## Succinate dehydrogenase or fumarate reductase, flavoprotein subunit (Fjoh_0676) in Flavobacterium johnsoniae

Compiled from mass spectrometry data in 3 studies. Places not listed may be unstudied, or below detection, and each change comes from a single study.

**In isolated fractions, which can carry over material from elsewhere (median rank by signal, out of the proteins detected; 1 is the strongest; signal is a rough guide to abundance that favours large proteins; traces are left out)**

* cultured cells, membranes: #16 of 1700 (2 studies, 8 to 25)
* cultured cells, outer membrane: #23 of 1800 (1 study)
* cultured cells, soluble fraction: #55 of 2400 (1 study)
* cultured cells, culture medium: #170 of 1200 (1 study)